Methionine synthase (MTR) in Homo sapiens [Q99707] (entries 1 to 272 of 544)

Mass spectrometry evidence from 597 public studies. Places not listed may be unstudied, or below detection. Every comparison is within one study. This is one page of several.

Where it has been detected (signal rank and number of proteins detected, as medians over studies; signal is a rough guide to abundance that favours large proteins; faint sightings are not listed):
- LM2 cells: #360 of 7400 (1 study)
- renal proximal tubular epithelial cells (Homo sapiens with BK polyomavirus): #690 of 7500 (1 study)
- cultured breast cell line: #670 of 6900 (1 study)
- renal proximal tubular epithelial cells: #710 of 7500 (1 study)
- urothelial cells: #720 of 7500 (1 study)
- urothelial cells (Homo sapiens with BK polyomavirus): #750 of 7500 (1 study)
- iPSC-derived podocytes: #580 of 3400 (1 study)
- germinal vesicle oocytes: #870 of 6000 (1 study)
- 2-cell embryo: #890 of 6100 (1 study)
- JJN-3 cells: #1100 of 8400 (1 study)
- NCI-H929 cells: #1100 of 8500 (1 study)
- mesangial cells: #1000 of 6800 (1 study)
- UPMD2 cells: #700 of 3200 (1 study)
- blastocyst: #990 of 5800 (1 study)
- OVCAR-8 cells: #1100 of 6600 (1 study)
- iPSC-derived microglia: #1100 of 6700 (2 studies, 700 to 1500)
- lentoid bodies: #1300 of 8700 (1 study)
- D283 Med cells: #1400 of 9600 (1 study)
- WM239A cells: #1200 of 7200 (1 study)
- iPSC-derived astrocytes (Homo sapiens with JC polyomavirus): #1300 of 7600 (1 study)
- soleus muscle: #1100 of 5800 (1 study)
- bone marrow mesenchymal stem cells: #1100 of 5500 (2 studies)
- MEL202 R625G-DEG cells: #1400 of 7900 (1 study)
- HFFF-TERT fibroblasts (Homo sapiens with Vaccinia virus): #1300 of 6900 (2 studies, 1300 to 1400)
- THP-1 macrophages: #1200 of 5500 (3 studies, 470 to 3300)
- hTERT RPE-1 cells: #1500 of 7800 (2 studies, 750 to 2200)
- THP-1 macrophages (Homo sapiens with Vaccinia virus): #1400 of 7200 (1 study)
- choroid plexus organoids: #1400 of 6300 (1 study)
- HFFF-TERT fibroblasts: #1400 of 6900 (2 studies, 1400 to 1500)
- RC-K8 cells: #1500 of 7800 (1 study)
- SGBS preadipocytes: #910 of 2600 (1 study)
- Expi293F cells: #1000 of 3400 (1 study)
- Ewing sarcoma xenograft tumors (Homo sapiens with Mus musculus): #1400 of 5600 (1 study)
- synovial membrane: #1500 of 7000 (1 study)
- mesenchymal stem cells: #1500 of 6900 (2 studies, 670 to 2400)
- glioma stem cells: #1600 of 7000 (3 studies, 1500 to 2400)
- OCI-Ly1 cells: #1700 of 7900 (1 study)
- fibroblasts (Homo sapiens with Murine respirovirus): #1600 of 7300 (1 study)
- iPSC-derived neuronal cells: #1700 of 7600 (1 study)
- Ewing sarcoma cells: #1700 of 7300 (1 study)
- kidney tubules: #1400 of 5000 (1 study)
- placenta barrier model: #1700 of 7000 (1 study)
- kidney tubular epithelial cells: #1900 of 9200 (1 study)
- T47D cells: #1500 of 5600 (3 studies, 1500 to 1900)
- BT-549 cells: #1700 of 7000 (3 studies, 1500 to 2300)
- GSC456 glioblastoma stem cells: #1700 of 7000 (1 study)
- osteosarcoma cells: #1800 of 7100 (1 study)
- HFFF-TERT fibroblasts (Homo sapiens with Human betaherpesvirus 5): #1800 of 7000 (2 studies, 1500 to 2000)
- subcutaneous adipose tissue: #1000 of 2200 (1 study)
- giant cell tumor of bone cells: #1800 of 7000 (1 study)
- hCMEC/D3 cells: #1600 of 5500 (2 studies, 1400 to 1800)
- RPE1 cells: #1600 of 5100 (2 studies, 840 to 2300)
- brain endothelial cells: #2100 of 8500 (1 study)
- MDA-MB-231-LM2 cells: #1700 of 5600 (1 study)
- coronary artery smooth muscle cells: #1400 of 4000 (1 study)
- Mast97 cells: #2100 of 8700 (1 study)
- 92-1 cells: #1200 of 2900 (1 study)
- SK-MEL-2 cells: #1900 of 6600 (1 study)
- stem cell-derived cerebral organoids: #1700 of 5600 (1 study)
- mammary xenograft tumor (Homo sapiens with Mus musculus): #2100 of 8100 (1 study)
- EGI-1 cells: #1800 of 5800 (1 study)
- skeletal muscle fibers: #1300 of 3200 (1 study)
- trophectoderm-like cells: #2200 of 8600 (1 study)
- UT-7 cells: #1800 of 5900 (1 study)
- 1321N1 cells: #2500 of 11000 (1 study)
- Flp-In 293 cells: #2100 of 7700 (1 study)
- left ventricle: #1900 of 6200 (3 studies, 1700 to 2700)
- cerebral organoids: #2000 of 7200 (4 studies, 1600 to 3500)
- aortic endothelial cells: #2200 of 8600 (1 study)
- LM3 cells: #1800 of 5300 (1 study)
- HFFF2 cells: #2000 of 6700 (1 study)
- cancer cell lines: #2000 of 6900 (2 studies, 1500 to 2600)
- kidney endothelial cells: #2300 of 8500 (1 study)
- brain microvascular endothelial cells: #1800 of 4900 (5 studies, 1400 to 2500)
- ES-2 cells: #1800 of 4800 (1 study)
- kidney tubulointerstitium: #2100 of 6800 (1 study)
- kidney: #2000 of 6400 (1 study)
- OCI-AML2 cells: #2000 of 6100 (1 study)
- Merkel cell carcinoma xenograft tumor (Homo sapiens with Mus musculus): #2600 of 11000 (1 study)
- glioblastoma cells: #2100 of 6800 (4 studies, 1900 to 4200)
- bone marrow mesenchymal stromal cells: #2000 of 5800 (1 study)
- pancreatic stellate cells: #1700 of 4200 (1 study)
- heart left ventricle: #1900 of 5500 (3 studies, 1600 to 2000)
- lung endothelial cells: #2400 of 8500 (1 study)
- T24 cells: #2000 of 5700 (3 studies, 1100 to 3300)
- iPSC-derived neural cells: #2400 of 8300 (1 study)
- HaCaT cells (Homo sapiens with Human alphaherpesvirus 1): #2000 of 5800 (1 study)
- prostate tumor orthograft (Homo sapiens with Mus musculus): #1400 of 3000 (1 study)
- HFFF-TERT fibroblasts (Homo sapiens with human cytomegalovirus): #2000 of 5800 (1 study)
- synovial fibroblasts: #2000 of 6000 (1 study)
- osteoblasts: #2200 of 7100 (1 study)
- embryoid bodies: #2300 of 7200 (1 study)
- right atrium: #1900 of 5200 (2 studies, 1900 to 2000)
- mammary epithelial and breast cancer cell lines: #1800 of 4300 (1 study)
- SNU-423 cells: #2200 of 6600 (1 study)
- MNT-1 cells: #1600 of 3600 (1 study)
- MFM223 and MDA-MB-231 cells: #2300 of 6900 (1 study)
- A549-ACE2 cells (Homo sapiens with Severe acute respiratory syndrome coronavirus 2): #2000 of 5400 (2 studies, 1700 to 2300)
- MAST109 cells: #2600 of 8700 (1 study)
- brain organoids (Homo sapiens with Oropouche virus): #2000 of 5200 (1 study)
- A549-ACE2 cells: #2100 of 5400 (2 studies, 1700 to 2400)
- Ramos cells: #2300 of 6600 (3 studies, 2300 to 4100)
- MD55A3 cells: #2500 of 7700 (1 study)
- N/TERT keratinocytes: #1900 of 4700 (1 study)
- kidney organoids: #1800 of 3800 (2 studies, 1300 to 2200)
- lung microvascular endothelial cells: #1900 of 4600 (1 study)
- iPSC-derived midbrain progenitor cells: #2300 of 6700 (1 study)
- BJ-5ta cells: #2300 of 6400 (1 study)
- pancreatic duct-like organoids: #2000 of 5000 (2 studies, 760 to 3300)
- left atrium: #2100 of 5300 (1 study)
- K562 cells: #2300 of 6200 (19 studies, middle half 1900 to 3000)
- cardiac endothelial cells: #2700 of 8400 (1 study)
- SKM-1 cells: #2200 of 6000 (1 study)
- Huh7 xenograft tumor (Homo sapiens with Mus musculus): #1900 of 4400 (1 study)
- A-498 cells: #2500 of 7400 (1 study)
- Caki-1 cells: #1700 of 3400 (1 study)
- HUVEC: #2400 of 6500 (5 studies, 1400 to 4100)
- luminal progenitor cells: #2300 of 5800 (1 study)
- TIG-3 cells: #2400 of 6700 (1 study)
- K029A cells: #2400 of 6600 (1 study)
- colorectal cancer organoids: #2300 of 6200 (1 study)
- NALM-6 cells: #2700 of 8100 (1 study)
- SCC13 cells: #2000 of 4400 (1 study)
- OECM-1 cells: #2400 of 6700 (1 study)
- low-grade serous ovarian cancer cells: #1700 of 3400 (1 study)
- OCI-AML3 cells: #2200 of 5100 (2 studies, 920 to 3400)
- iPSC-derived myoblasts: #2300 of 5700 (1 study)
- ARPE-19 cells: #2500 of 6600 (2 studies, 2400 to 2500)
- skeletal muscle: #2200 of 5100 (1 study)
- HEK293T cells: #2400 of 5900 (32 studies, middle half 1800 to 3200)
- HEK293 Flp-In cells: #2800 of 8400 (1 study)
- 1BR3-hTERT cells: #2700 of 7400 (1 study)
- AML cells: #2300 of 5700 (3 studies, 1700 to 2700)
- A549-ACE2 cells (Homo sapiens with Severe acute respiratory syndrome-related coronavirus): #2400 of 5700 (1 study)
- KM12C cells: #2600 of 6800 (1 study)
- SK-N-BE(2) cells: #2600 of 6800 (2 studies, 2100 to 3000)
- foreskin fibroblasts: #2700 of 7200 (1 study)
- KBM-7 cells: #2700 of 7500 (1 study)
- SUM159PT cells: #2400 of 6000 (4 studies, 2100 to 3600)
- liver endothelial cells: #2900 of 8400 (1 study)
- MO3.13 cells: #1800 of 3200 (1 study)
- HFFF2 cells (Homo sapiens with Human betaherpesvirus 5): #2600 of 6800 (1 study)
- KG-1 cells: #2500 of 6000 (1 study)
- SK-MEL-28 cells: #3300 of 11000 (1 study)
- iPSC-derived astrocytes: #2600 of 6800 (4 studies, 440 to 3500)
- HAP1 cells: #2700 of 7200 (8 studies, middle half 2500 to 3200)
- myocardium: #2500 of 6000 (1 study)
- retinal pigment epithelium: #2700 of 7100 (1 study)
- UM-UC-3 cells: #2300 of 5200 (1 study)
- MDA-MB-468 cells: #2900 of 8200 (2 studies, 2300 to 3500)
- iPSC-derived cardiomyocytes: #2600 of 6500 (3 studies, 2300 to 4700)
- ECRF24 cells: #1900 of 3300 (1 study)
- A375 cells: #2600 of 6200 (9 studies, middle half 1900 to 3100)
- keratinocytes: #2200 of 4600 (2 studies, 1700 to 2800)
- cancer-associated fibroblasts: #2700 of 6700 (2 studies, 1200 to 4200)
- OV81.2 cells: #2800 of 7200 (1 study)
- OCI-AML5 cells: #2500 of 5900 (1 study)
- H9 embryonic stem cells: #2200 of 4600 (1 study)
- DAOY cells: #2800 of 7000 (1 study)
- QH cells: #2000 of 3500 (1 study)
- dermal microvascular endothelial cells: #2700 of 6700 (2 studies, 1300 to 4200)
- Flp-In T-REx 293 cells: #3000 of 8300 (1 study)
- articular chondrocytes: #2800 of 7200 (1 study)
- UPMM3 cells: #1900 of 3200 (1 study)
- SU-DIPGXIII cells: #1700 of 2600 (1 study)
- gingival fibroblasts (Homo sapiens with Human alphaherpesvirus 1): #2400 of 5200 (1 study)
- ovarian tumor: #2900 of 7300 (3 studies, 990 to 4900)
- MDA-MB-231 cells: #2700 of 6100 (16 studies, middle half 1900 to 3000)
- Hep3B2.1-7 cells: #2800 of 6600 (1 study)
- skin: #1900 of 3000 (1 study)
- H460 cells: #2800 of 6500 (1 study)
- granulosa cells: #2300 of 4600 (3 studies, 1900 to 2600)
- left ventricle myocardium: #1800 of 2700 (1 study)
- IMR-90 cells: #3000 of 7500 (1 study)
- teratoma: #2000 of 3400 (1 study)
- pancreatic tumor: #3100 of 8200 (2 studies, 2800 to 3500)
- RPTEC/TERT1 cells: #2200 of 4000 (1 study)
- umbilical vein endothelial cells: #2700 of 6200 (2 studies, 2600 to 2900)
- SK-BR-3 cells: #2600 of 5600 (1 study)
- midbrain organoids: #2800 of 6300 (1 study)
- SH-SY5Y cells: #3200 of 8400 (9 studies, middle half 2800 to 3300)
- fibroblasts (Homo sapiens with human cytomegalovirus): #2900 of 6600 (1 study)
- HaCaT cells: #3200 of 8400 (3 studies, 1900 to 4500)
- T-ALL cells: #3100 of 7500 (1 study)
- hepatic progenitor cells: #2100 of 3400 (1 study)
- HEK293 cells: #3000 of 7100 (29 studies, middle half 2400 to 3700)
- RPMI-8226 cells: #2800 of 6200 (2 studies, 1300 to 4200)
- MOLT-4 cells: #2600 of 5600 (2 studies, 2500 to 2800)
- H441 cells: #3100 of 7700 (2 studies)
- CD8+ CAR-T cells: #2800 of 6400 (1 study)
- induced pluripotent stem cells: #3200 of 7800 (12 studies, middle half 2600 to 4000)
- melanoma cells: #3100 of 7400 (1 study)
- embryonic stem cells: #3000 of 7200 (5 studies, 1100 to 3600)
- TT cells: #3200 of 8100 (1 study)
- SeAx cells: #2100 of 3500 (1 study)
- KURAMOCHI cells: #2600 of 5100 (1 study)
- neural progenitor cells: #3100 of 7300 (3 studies, 3100 to 3300)
- neural stem cells: #3300 of 8400 (2 studies, 3000 to 3700)
- HMC3 cells: #3300 of 8200 (1 study)
- HD-MB03 cells: #2400 of 4300 (2 studies, 1600 to 3200)
- skin fibroblasts: #2700 of 5700 (3 studies, 1500 to 4500)
- LS180 cells: #3800 of 11000 (1 study)
- LS1034 cells: #3300 of 7900 (1 study)
- blood outgrowth endothelial cells: #3400 of 8300 (1 study)
- NCI-H1568 cells: #3100 of 7200 (1 study)
- HL-60 cells: #2700 of 5500 (4 studies, 1700 to 3000)
- limbal epithelial stem cells: #2400 of 4100 (1 study)
- bone marrow mesenchymal progenitor cells: #2200 of 3500 (1 study)
- Hs 578T cells: #2800 of 5600 (2 studies, 1700 to 3900)
- cortical organoids: #2600 of 4900 (3 studies, 1500 to 3000)
- JHOC-5 cells: #3100 of 6900 (2 studies, 1900 to 4200)
- skull: #2100 of 3300 (1 study)
- white matter: #2700 of 5200 (2 studies, 1600 to 3700)
- U2OS cells: #3200 of 7400 (9 studies, middle half 2400 to 3500)
- SK-MEL-147 cells: #3300 of 8000 (1 study)
- iPSC-derived retinal pigment epithelium: #3200 of 7600 (1 study)
- cholangiocytes: #3200 of 7500 (1 study)
- glioblastoma stem cells: #2200 of 3400 (1 study)
- skin-derived mast cells: #2400 of 4100 (1 study)
- MCF10A cells: #3200 of 7300 (4 studies, 2000 to 4500)
- DLD-1 cells: #3600 of 8900 (3 studies, 2800 to 4300)
- thyroid gland: #2400 of 4000 (1 study)
- THP-1 cells: #2900 of 6100 (10 studies, middle half 2600 to 3300)
- OPM-2 cells: #3400 of 8100 (1 study)
- PC-3 cells: #3300 of 7500 (3 studies, 1800 to 5400)
- femoral artery: #2300 of 3600 (1 study)
- MOLM-13 cells: #3100 of 6600 (2 studies, 2200 to 4000)
- hematopoietic stem cells: #2200 of 3500 (1 study)
- valve interstitial cells: #3300 of 7600 (1 study)
- meibomian gland carcinoma cells: #2300 of 3800 (1 study)
- trophectoderm stem cells: #2100 of 3000 (1 study)
- induced neurons: #3100 of 6700 (4 studies, 1400 to 4700)
- HT-1080 cells: #3500 of 8500 (2 studies, 3300 to 3800)
- head and neck squamous cell carcinoma tumor: #3700 of 9200 (1 study)
- A673 cells: #3100 of 6300 (1 study)
- telencephalic organoids: #2900 of 5900 (1 study)
- iPSC-derived cortical neurons: #2800 of 5500 (2 studies, 2700 to 2900)
- cultured adipocytes: #3000 of 6000 (1 study)
- SW1990 cells: #3200 of 7000 (1 study)
- lymphoma cell lines: #3700 of 9100 (1 study)
- NB1 cells: #3500 of 8300 (2 studies, 3000 to 4000)
- HEK293A cells: #2600 of 4400 (1 study)
- MIA PaCa-2 cells: #3000 of 6100 (5 studies, 2100 to 4200)
- neuroblastoma cells: #2400 of 3800 (1 study)
- T-REx-293 cells: #3300 of 7100 (2 studies, 2700 to 3800)
- SCaBER cells: #2900 of 5400 (1 study)
- SNU-C5 cells (Homo sapiens with Escherichia coli): #3700 of 9100 (1 study)
- KCNR cells: #3700 of 8700 (1 study)
- pericytes: #3200 of 6500 (1 study)
- KM12SM cells: #3200 of 6700 (1 study)
- iPSC-derived neurons: #3400 of 7500 (4 studies, 2400 to 4500)
- CHME3 cells: #2400 of 3800 (1 study)
- AC16 cells: #3200 of 6500 (2 studies, 2300 to 4100)
- fibroblasts: #3400 of 7300 (3 studies, 1600 to 5100)
- stem cell-derived cardiomyocyte aggregates: #2500 of 4000 (1 study)
- QBI-293 cells: #3300 of 7000 (1 study)
- HT-29 cells: #3400 of 7500 (3 studies, 1700 to 4900)
- 293T cells: #3500 of 7600 (1 study)
- brain: #3000 of 5700 (2 studies, 2200 to 3900)
- GAMG cells: #3300 of 7000 (2 studies, 2600 to 4100)
- 293T cells (Homo sapiens with Severe acute respiratory syndrome coronavirus 2): #3500 of 7600 (1 study)
- tumor pericytes: #3000 of 5600 (1 study)
- SNU-C5 cells: #3600 of 8000 (1 study)
- 22Rv1 cells: #3100 of 5900 (4 studies, 1900 to 4400)
- BT-474 cells: #3100 of 5800 (4 studies, 1700 to 4600)
- SIG-M5 cells: #3100 of 5800 (1 study)
- PLB-985 cells: #3100 of 5900 (1 study)
- hESC-derived organoids: #3400 of 7200 (1 study)
- MRC-5 cells (Homo sapiens with Simian adenovirus Y25 with Severe acute respiratory syndrome coronavirus 2): #3100 of 5900 (1 study)
- liver: #3000 of 5300 (4 studies, 2600 to 4200)
- metastatic pancreatic ductal adenocarcinoma tumor: #3400 of 7000 (1 study)
- MelJuSo cells: #3300 of 6700 (1 study)